## Lavage fluid polar metabolites one week after intratracheal bleomycin versus saline in mice

Male C57BL/6 mice received bleomycin or saline into the trachea, and bronchoalveolar lavage fluid was collected one week later. Bleomycin causes DNA damage, and in the lung it produces acute injury and inflammation that precede fibrosis. Cell-free lavage fluid was profiled by untargeted mass spectrometry.

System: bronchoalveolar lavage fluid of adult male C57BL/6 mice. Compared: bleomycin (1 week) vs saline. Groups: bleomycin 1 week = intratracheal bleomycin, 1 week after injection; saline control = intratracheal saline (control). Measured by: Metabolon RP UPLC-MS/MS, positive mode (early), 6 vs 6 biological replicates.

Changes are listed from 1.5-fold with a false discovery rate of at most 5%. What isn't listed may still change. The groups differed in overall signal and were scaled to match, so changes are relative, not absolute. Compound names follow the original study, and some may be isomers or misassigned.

Of 99 compounds tested, 23 were higher and 10 lower in “bleomycin 1 week” than in “saline control”.

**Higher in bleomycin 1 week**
{"Compound": "1-Methylhistidine", "Fold change": "6.8×"}
{"Compound": "Cystine", "Fold change": "4×"}
{"Compound": "ADMA or SDMA", "Fold change": "3.8×"}
{"Compound": "Tryptophan", "Fold change": "3.1×"}
{"Compound": "Deoxycytidine", "Fold change": "2.5×"}
{"Compound": "N6,N6,N6-Trimethyllysine", "Fold change": "2.1×"}
{"Compound": "Fructosyllysine", "Fold change": "2.1×"}
{"Compound": "N-Acetylglycine", "Fold change": "2.1×"}
{"Compound": "Glutamine", "Fold change": "2×"}
{"Compound": "Asparagine", "Fold change": "2×"}
{"Compound": "Tyrosine", "Fold change": "1.9×"}
{"Compound": "Serine", "Fold change": "1.9×"}
{"Compound": "Lysine", "Fold change": "1.9×"}
{"Compound": "Arginine", "Fold change": "1.8×"}
{"Compound": "Phenylalanine", "Fold change": "1.7×"}
{"Compound": "Pipecolic acid", "Fold change": "1.7×"}
{"Compound": "Citrulline", "Fold change": "1.6×"}
{"Compound": "Pro-Hyp-Pro", "Fold change": "1.6×"}
{"Compound": "Dimethylglycine", "Fold change": "1.6×"}
{"Compound": "Threonine", "Fold change": "1.6×"}
{"Compound": "Ornithine", "Fold change": "1.6×"}
{"Compound": "Leucine", "Fold change": "1.6×"}
{"Compound": "N6-Methyllysine", "Fold change": "1.5×"}

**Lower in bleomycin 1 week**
{"Metabolite": "AMP", "Fold change": "38×"}
{"Metabolite": "Glutathione disulfide", "Fold change": "6.4×"}
{"Metabolite": "Trimethylamine N-oxide", "Fold change": "5.7×"}
{"Metabolite": "Spermine", "Fold change": "5.5×"}
{"Metabolite": "Ascorbic acid", "Fold change": "4.5×"}
{"Metabolite": "Guanosine", "Fold change": "4.2×"}
{"Metabolite": "Phosphocholine", "Fold change": "4×"}
{"Metabolite": "Adenosine", "Fold change": "3.6×"}
{"Metabolite": "Glycerophosphoethanolamine", "Fold change": "3.6×"}
{"Metabolite": "Glycerophosphocholine", "Fold change": "3.3×"}

Many amino acids rise, with 1-methylhistidine, cystine and methylated arginine the largest. AMP, adenosine and guanosine, the phospholipid head-group metabolites phosphocholine, glycerophosphocholine and glycerophosphoethanolamine, glutathione disulfide and ascorbate all fall. At this stage plasma leakage into the injured airspaces may contribute to the amino acid increases.